== Toxoplasma gondii TGGT1_232130 Uncharacterized protein ==

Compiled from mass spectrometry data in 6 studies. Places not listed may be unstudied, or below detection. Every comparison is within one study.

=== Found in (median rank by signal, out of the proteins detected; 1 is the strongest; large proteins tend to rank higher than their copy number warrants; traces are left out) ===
tachyzoites — no. 290 of 4400 (3 studies, 250 to 320)
cultured cells — no. 380 of 2600 (1 study)

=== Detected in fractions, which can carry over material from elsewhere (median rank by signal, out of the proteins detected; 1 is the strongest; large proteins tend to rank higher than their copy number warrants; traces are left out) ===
tachyzoites, cytoskeleton — no. 110 of 980 (1 study)

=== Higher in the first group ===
Toxoplasma gondii infection vs uninfected [cultured human cells]: quantified only in infected (n=6)